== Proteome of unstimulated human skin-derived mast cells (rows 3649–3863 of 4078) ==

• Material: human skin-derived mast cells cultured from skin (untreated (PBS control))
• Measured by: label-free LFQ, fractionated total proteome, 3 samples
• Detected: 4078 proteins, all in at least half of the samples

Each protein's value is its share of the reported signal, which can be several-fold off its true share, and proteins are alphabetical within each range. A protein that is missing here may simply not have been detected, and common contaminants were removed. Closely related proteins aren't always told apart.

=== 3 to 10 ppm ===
gene_name,accession,protein
ACTR10,Q9NZ32,Actin-related protein 10
ACYP2,P14621,Acylphosphatase-2
AIDA,Q96BJ3,"Axin interactor, dorsalization-associated protein"
ARMC1,Q9NVT9,Armadillo repeat-containing protein 1
ATXN1,P54253,Ataxin-1
BOLA3,Q53S33,BolA-like protein 3
CD2BP2,O95400,CD2 antigen cytoplasmic tail-binding protein 2
CD99L2,Q8TCZ2,CD99 antigen-like protein 2
CDC27,P30260,Cell division cycle protein 27 homolog
CENPV,Q7Z7K6,Centromere protein V
CMC4,P56277,Cx9C motif-containing protein 4
COL14A1,Q05707,Collagen alpha-1(XIV) chain
COMMD3-BMI1,R4GMX3,Polycomb complex protein BMI-1
DCBLD2,Q96PD2,"Discoidin, CUB and LCCL domain-containing protein 2"
DNAH14,Q0VDD8,Dynein axonemal heavy chain 14
DNAJC1,Q96KC8,DnaJ homolog subfamily C member 1
DNMT3A,Q9Y6K1,DNA (cytosine-5)-methyltransferase 3A
ELMOD2,Q8IZ81,ELMO domain-containing protein 2
ENOSF1,Q7L5Y1,Mitochondrial enolase superfamily member 1
EXOSC5,Q9NQT4,Exosome complex component RRP46
F8A1,P23610,40-kDa huntingtin-associated protein
FRMD8,Q9BZ67,FERM domain-containing protein 8
GCAT,O75600,"2-amino-3-ketobutyrate coenzyme A ligase, mitochondrial"
GIGYF2,Q6Y7W6,GRB10-interacting GYF protein 2
GNG10/DNAJC25,P50151,Guanine nucleotide-binding protein G(I)/G(S)/G(O) subunit gamma-10
GTF2B,Q00403,Transcription initiation factor IIB
HLA-E,P13747,"HLA class I histocompatibility antigen, alpha chain E"
HMMR,O75330,Hyaluronan mediated motility receptor
INO80,Q9ULG1,Chromatin-remodeling ATPase INO80
INTS3,Q68E01,Integrator complex subunit 3
IRF3,Q14653,Interferon regulatory factor 3
ISCA1,Q9BUE6,"Iron-sulfur cluster assembly 1 homolog, mitochondrial"
ITPRID2,P28290,Protein ITPRID2
JAGN1,Q8N5M9,Protein jagunal homolog 1
JPT1,Q9UK76,Jupiter microtubule associated homolog 1
KDM3A,Q9Y4C1,Lysine-specific demethylase 3A
KDM5B,Q9UGL1,Lysine-specific demethylase 5B
KIF16B,Q96L93,Kinesin-like protein KIF16B
KIF1B,O60333,Kinesin-like protein KIF1B
LPCAT3,Q6P1A2,Lysophospholipid acyltransferase 5
LYRM7,Q5U5X0,Complex III assembly factor LYRM7
MFN1,Q8IWA4,Mitofusin-1
MIX23,Q4VC31,Protein MIX23
MRPL4,Q9BYD3,Large ribosomal subunit protein uL4m
MRPS27,Q92552,Small ribosomal subunit protein mS27
MTHFS,P49914,5-formyltetrahydrofolate cyclo-ligase
MYH13,Q9UKX3,Myosin-13
NMD3,Q96D46,60S ribosomal export protein NMD3
NOTCH2,Q04721,Neurogenic locus notch homolog protein 2
NPC1,O15118,NPC intracellular cholesterol transporter 1
NUDCD1,Q96RS6,NudC domain-containing protein 1
NUDT16,Q96DE0,U8 snoRNA-decapping enzyme
NUP85,Q9BW27,Nuclear pore complex protein Nup85
OTUD6B,Q8N6M0,Deubiquitinase OTUD6B
PNPLA7,Q6ZV29,Patatin-like phospholipase domain-containing protein 7
POLR1B,Q9H9Y6,DNA-directed RNA polymerase I subunit RPA2
PTGR2,Q8N8N7,Prostaglandin reductase 2
RAF1,P04049,RAF proto-oncogene serine/threonine-protein kinase
RELB,Q01201,Transcription factor RelB
RHOF,Q9HBH0,Rho-related GTP-binding protein RhoF
RNF170,Q96K19,E3 ubiquitin-protein ligase RNF170
RPTOR,Q8N122,Regulatory-associated protein of mTOR
SCAMP4,Q969E2,Secretory carrier-associated membrane protein 4
SCO2,O43819,"Protein SCO2 homolog, mitochondrial"
SPG11,Q96JI7,Spatacsin
STAG1,Q8WVM7,Cohesin subunit SA-1
STAT6,P42226,Signal transducer and activator of transcription 6
SURF2,Q15527,Surfeit locus protein 2
TBCD,Q9BTW9,Tubulin-specific chaperone D
TRADD,Q15628,Tumor necrosis factor receptor type 1-associated DEATH domain protein
TRIM54,Q9BYV2,Tripartite motif-containing protein 54
TXNRD2,Q9NNW7,"Thioredoxin reductase 2, mitochondrial"
UBASH3B,Q8TF42,Ubiquitin-associated and SH3 domain-containing protein B
UNK,Q9C0B0,RING finger protein unkempt homolog
USE1,Q9NZ43,Vesicle transport protein USE1
VMP1,Q96GC9,Vacuole membrane protein 1
VPS53,Q5VIR6,Vacuolar protein sorting-associated protein 53 homolog
WAC,Q9BTA9,WW domain-containing adapter protein with coiled-coil
WASF3,Q9UPY6,Actin-binding protein WASF3
YTHDC1,Q96MU7,YTH domain-containing protein 1
ZNF668,Q96K58,Zinc finger protein 668

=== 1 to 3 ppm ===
symbol,protein_id,name
ACYP1,P07311,Acylphosphatase-1
AGAP2,Q99490,"Arf-GAP with GTPase, ANK repeat and PH domain-containing protein 2"
AKAP8L,Q9ULX6,A-kinase anchor protein 8-like
AMPD3,Q01432,AMP deaminase 3
ANKRD13D,Q6ZTN6,Ankyrin repeat domain-containing protein 13D
ARL15,Q9NXU5,ADP-ribosylation factor-like protein 15
ARL2BP,Q9Y2Y0,ADP-ribosylation factor-like protein 2-binding protein
ARMC10,Q8N2F6,Armadillo repeat-containing protein 10
ASPSCR1,Q9BZE9,Tether containing UBX domain for GLUT4
ATM,Q13315,Serine-protein kinase ATM
AUP1,Q9Y679,Lipid droplet-regulating VLDL assembly factor AUP1
BCAS3,Q9H6U6,BCAS3 microtubule associated cell migration factor
BCKDHB,P21953,"2-oxoisovalerate dehydrogenase subunit beta, mitochondrial"
BCL7C,Q8WUZ0,B-cell CLL/lymphoma 7 protein family member C
BCL9,O00512,B-cell CLL/lymphoma 9 protein
BECN1,Q14457,Beclin-1
BLOC1S4,Q9NUP1,Biogenesis of lysosome-related organelles complex 1 subunit 4
BORCS5,Q969J3,BLOC-1-related complex subunit 5
CAAP1,Q9H8G2,Caspase activity and apoptosis inhibitor 1
CCDC59,Q9P031,Thyroid transcription factor 1-associated protein 26
CCPG1,Q9ULG6,Cell cycle progression protein 1
CDC42BPB,Q9Y5S2,Serine/threonine-protein kinase MRCK beta
CDC42EP4,Q9H3Q1,Cdc42 effector protein 4
CHD3,Q12873,Chromodomain-helicase-DNA-binding protein 3
CSNK1G2/CSNK1G3,P78368,Casein kinase I isoform gamma-2
CTDSPL2,Q05D32,CTD small phosphatase-like protein 2
DCAKD,Q8WVC6,Dephospho-CoA kinase domain-containing protein
DCK,P27707,Deoxycytidine kinase
DCUN1D3,Q8IWE4,DCN1-like protein 3
DENND1B,Q6P3S1,DENN domain-containing protein 1B
DIS3L2,Q8IYB7,DIS3-like exonuclease 2
DMAP1,Q9NPF5,DNA methyltransferase 1-associated protein 1
DUS3L,Q96G46,tRNA-dihydrouridine(47) synthase [NAD(P)(+)]-like
EIF4EBP2,Q13542,Eukaryotic translation initiation factor 4E-binding protein 2
EP300,Q09472,Histone acetyltransferase p300
ERCC6L,Q2NKX8,DNA excision repair protein ERCC-6-like
FKBP7,Q9Y680,Peptidyl-prolyl cis-trans isomerase FKBP7
FTO,Q9C0B1,Alpha-ketoglutarate-dependent dioxygenase FTO
FYB1,O15117,FYN-binding protein 1
GALNS,P34059,N-acetylgalactosamine-6-sulfatase
GIT1,Q9Y2X7,ARF GTPase-activating protein GIT1
GTF2F1,P35269,General transcription factor IIF subunit 1
GTF3C3,Q9Y5Q9,General transcription factor 3C polypeptide 3
HIP1,O00291,Huntingtin-interacting protein 1
HIRIP3,Q9BW71,HIRA-interacting protein 3
HYAL3,O43820,Hyaluronidase-3
IDS,P22304,Iduronate 2-sulfatase
IQSEC1,Q6DN90,IQ motif and SEC7 domain-containing protein 1
ISYNA1,Q9NPH2,Inositol-3-phosphate synthase 1
LAIR1,Q6GTX8,Leukocyte-associated immunoglobulin-like receptor 1
LRRC41,Q15345,Leucine-rich repeat-containing protein 41
LYZ,P61626,Lysozyme C
MCEE,Q96PE7,"Methylmalonyl-CoA epimerase, mitochondrial"
MED14,O60244,Mediator of RNA polymerase II transcription subunit 14
MED23,Q9ULK4,Mediator of RNA polymerase II transcription subunit 23
METTL3,Q86U44,N(6)-adenosine-methyltransferase catalytic subunit METTL3
MIER1,Q8N108,Mesoderm induction early response protein 1
MIOS,Q9NXC5,GATOR2 complex protein MIOS
MRI1,Q9BV20,Methylthioribose-1-phosphate isomerase
MROH1,Q8NDA8,Maestro heat-like repeat-containing protein family member 1
MRPL14,Q6P1L8,Large ribosomal subunit protein uL14m
MRPS34,P82930,Small ribosomal subunit protein mS34
MTMR6,Q9Y217,"Phosphatidylinositol-3,5-bisphosphate 3-phosphatase MTMR6"
NAV1,Q8NEY1,Neuron navigator 1
NCF4,Q15080,Neutrophil cytosol factor 4
NCOA7,Q8NI08,Nuclear receptor coactivator 7
NDUFS6,O75380,"NADH dehydrogenase [ubiquinone] iron-sulfur protein 6, mitochondrial"
NFIC,P08651,Nuclear factor 1 C-type
NFKBIE,O00221,NF-kappa-B inhibitor epsilon
NFYC,Q13952,Nuclear transcription factor Y subunit gamma
NRF1,Q16656,Nuclear respiratory factor 1
P2RX1,P51575,P2X purinoceptor 1
PACS2,Q86VP3,Phosphofurin acidic cluster sorting protein 2
PDE3A,Q14432,"cGMP-inhibited 3',5'-cyclic phosphodiesterase 3A"
PDLIM7,Q9NR12,PDZ and LIM domain protein 7
PHKA2,P46019,"Phosphorylase b kinase regulatory subunit alpha, liver isoform"
PLEKHA3,Q9HB20,Pleckstrin homology domain-containing family A member 3
POU2F1,P14859,"POU domain, class 2, transcription factor 1"
PSMG1,O95456,Proteasome assembly chaperone 1
PTK2,Q05397,Focal adhesion kinase 1
PTPRA,P18433,Receptor-type tyrosine-protein phosphatase alpha
RAB3A,P20336,Ras-related protein Rab-3A
RALGAPA1,Q6GYQ0,Ral GTPase-activating protein subunit alpha-1
RASA1,P20936,Ras GTPase-activating protein 1
RCOR1,Q9UKL0,REST corepressor 1
RFC2,P35250,Replication factor C subunit 2
RNASEH2C,Q8TDP1,Ribonuclease H2 subunit C
RRAS2,P62070,Ras-related protein R-Ras2
RSBN1L,Q6PCB5,Lysine-specific demethylase RSBN1L
RUSF1,Q96GQ5,RUS family member 1
RYBP,Q8N488,RING1 and YY1-binding protein
SCRIB,Q14160,Protein scribble homolog
SELENOO,Q9BVL4,"Protein adenylyltransferase SelO, mitochondrial"
SLC8A3,P57103,Sodium/calcium exchanger 3
SMDT1,Q9H4I9,"Essential MCU regulator, mitochondrial"
SMNDC1,O75940,Survival of motor neuron-related-splicing factor 30
SNX20,Q7Z614,Sorting nexin-20
SNX29,Q8TEQ0,Sorting nexin-29
STAT5B,P51692,Signal transducer and activator of transcription 5B
STRIP1,Q5VSL9,Striatin-interacting protein 1
STX6,O43752,Syntaxin-6
SUGP1,Q8IWZ8,SURP and G-patch domain-containing protein 1
TAF4,O00268,Transcription initiation factor TFIID subunit 4
TASOR,Q9UK61,Protein TASOR
TCP11L1,Q9NUJ3,T-complex protein 11-like protein 1
TDRD7,Q8NHU6,Tudor domain-containing protein 7
TFE3,P19532,Transcription factor E3
TGOLN2,O43493,Trans-Golgi network integral membrane protein 2
TMEM201,Q5SNT2,Transmembrane protein 201
TMOD1,P28289,Tropomodulin-1
TMPPE,Q6ZT21,Transmembrane protein with metallophosphoesterase domain
TNFSF10,P50591,Tumor necrosis factor ligand superfamily member 10
TOR4A,Q9NXH8,Torsin-4A
TRAPPC1,Q9Y5R8,Trafficking protein particle complex subunit 1
TRAPPC8,Q9Y2L5,Trafficking protein particle complex subunit 8
TRIM16,O95361,Tripartite motif-containing protein 16
TRMT6,Q9UJA5,tRNA (adenine(58)-N(1))-methyltransferase non-catalytic subunit TRM6
TTC39B,Q5VTQ0,Tetratricopeptide repeat protein 39B
TYK2,P29597,Non-receptor tyrosine-protein kinase TYK2
UBFD1,O14562,Ubiquitin domain-containing protein UBFD1
UIMC1,Q96RL1,BRCA1-A complex subunit RAP80
ULK3,Q6PHR2,Serine/threonine-protein kinase ULK3
UQCC2,Q9BRT2,Ubiquinol-cytochrome c reductase complex assembly factor 2
VEZT,Q9HBM0,Vezatin
WDR43,Q15061,WD repeat-containing protein 43
WDR70,Q9NW82,WD repeat-containing protein 70
WDR77,Q9BQA1,Methylosome protein WDR77
WIPI2,Q9Y4P8,WD repeat domain phosphoinositide-interacting protein 2
XIRP2,A4UGR9,Xin actin-binding repeat-containing protein 2
XRCC1,P18887,DNA repair protein XRCC1
YIF1A,O95070,Protein YIF1A
YY1,P25490,Transcriptional repressor protein YY1
ZC3H13,Q5T200,Zinc finger CCCH domain-containing protein 13
ZFYVE19,Q96K21,Abscission/NoCut checkpoint regulator